Title: SdhC – Succinate dehydrogenase cytochrome b560 subunit, mitochondrial in Drosophila melanogaster

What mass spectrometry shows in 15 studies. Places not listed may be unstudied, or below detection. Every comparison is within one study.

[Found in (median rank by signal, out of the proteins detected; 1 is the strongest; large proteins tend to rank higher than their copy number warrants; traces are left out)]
• whole body: #130 of 3100 (3 studies, 120 to 2000)
• head: #400 of 5300 (3 studies, 220 to 750)
• prepupa: #480 of 6900 (1 study)
• flight muscle: #330 of 2200 (1 study)
• larva: #940 of 5100 (2 studies, 840 to 1000)
• midgut: #910 of 1900 (2 studies, 680 to 1100)
• male accessory gland: #830 of 1600 (1 study)
• testis: #2700 of 5700 (1 study)

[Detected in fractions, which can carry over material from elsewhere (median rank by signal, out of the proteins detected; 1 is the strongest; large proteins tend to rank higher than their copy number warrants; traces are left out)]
• Kc167 cells, nucleus: #420 of 3600 (1 study)
• L2-4 cells, final pellet: #590 of 3300 (1 study)
• L2-4 cells, membranes: #980 of 3900 (1 study)

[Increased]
• POLγ exonuclease-deficient mtDNA mutator vs tamas wild-type control, in fat body of third instar Drosophila melanogaster larvae: 2.1x (n=4)

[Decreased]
• salm knockdown vs wild type, in indirect flight muscles of adult Drosophila melanogaster: 4.9x (n=2)

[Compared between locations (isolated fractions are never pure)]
• jump muscle vs flight muscle, in Drosophila melanogaster: 38x lower (n=2)